**Polar metabolites in blood plasma of control participants from a Thai infection cohort, by HILIC negative-ion LC-MS**

Plasma was collected from control participants in a prospective study of adults admitted with suspected infection to a hospital in northeastern Thailand. It was profiled on a commercial untargeted LC-MS platform. This is the hydrophilic-interaction, negative-ion run, which captures small polar acids, sugars and sugar alcohols.

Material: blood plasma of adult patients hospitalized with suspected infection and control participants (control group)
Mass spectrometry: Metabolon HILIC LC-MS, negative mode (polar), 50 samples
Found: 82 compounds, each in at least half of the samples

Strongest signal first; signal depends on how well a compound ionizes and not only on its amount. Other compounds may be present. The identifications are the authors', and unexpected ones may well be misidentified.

rank,name
1,Lactic acid
2,Glucose
3,Threonic acid
4,Erythronic acid (tentative)
5,2-Hydroxyisovaleric acid
6,2-Oxoglutaric acid
7,Glyceric acid
8,2-Hydroxybutyric acid or 2-Hydroxyisobutyric acid
9,Pyruvic acid
10,Succinic acid
11,"2,3-Dihydroxybutyric acid"
12,3-Hydroxybutyric acid
13,2-O-Methylascorbic acid
14,Gluconic acid
15,N-Acetylserine
16,Fructose
17,Lyxonic acid
18,N-Acetylalanine
19,3-Hydroxyisobutyric acid
20,Ribonic acid
21,Quinic acid
22,Arabonic acid or Xylonic acid
23,Allantoin
24,Ethylmalonic acid
25,Mannose
26,myo-Inositol
27,Xanthine
28,Mannonic acid (tentative)
29,"3,4-Dihydroxybutyric acid"
30,S-Sulfocysteine
31,Glucuronic acid
32,3-Hydroxy-3-methylglutaric acid
33,Gulonic acid (tentative)
34,Ascorbic acid 2-sulfate
35,Fumaric acid
36,Mannitol or Sorbitol
37,Citraconic acid or Glutaconic acid
38,alpha-Ketoglutaramate (tentative)
39,Ascorbic acid 3-sulfate (tentative)
40,Arabitol or Xylitol
41,Maleic acid
42,Methylmalonic acid
43,Azelaic acid
44,5-Acetylamino-6-amino-3-methyluracil
45,Orotic acid
46,4-Hydroxy-2-oxoglutaric acid
47,Pentonic acid (tentative)
48,Dihydroorotic acid
49,Glutaric acid
50,3-Hydroxy-2-ethylpropionic acid
51,2-Oxobutyric acid
52,Caffeic acid sulfate
53,2-Hydroxy-4-(methylthio)butanoic acid
54,Erythritol
55,2-Hydroxyphenylacetic acid
56,Dihydrocaffeic acid sulfate
57,Adipic acid
58,"2,3-Dihydroxyisovaleric acid"
59,Methylsuccinic acid
60,Arabinose
61,5-Acetylamino-6-formylamino-3-methyluracil
62,3-Methylglutaconic acid
63,N-Acetyltaurine
64,Suberic acid
65,N-Formylanthranilic acid
66,Ribitol
67,3-Hydroxyadipic acid
68,Orotidine
69,Sucrose
70,2-Isopropylmalic acid
71,2-Oxoadipic acid
72,Maltose
73,Hydantoin-5-propionic acid
74,N-Acetylglutamine
75,"N2,N5-Diacetylornithine"
76,Succinoyltaurine
77,FA 7:1;DC (tentative)
78,3-Hydroxysebacic acid
79,N-Acetylhistidine
80,3-Methyladipic acid
81,Isocitric lactone
82,N-Methyltaurine

Lactate and glucose dominate the signal, as expected for plasma. They are followed by threonate, an ascorbate breakdown product, by erythronate and 2-hydroxyisovalerate, and by central-carbon intermediates including 2-oxoglutarate, pyruvate and succinate. Peak areas also reflect ionization efficiency, so the ranking across different compounds is only approximate.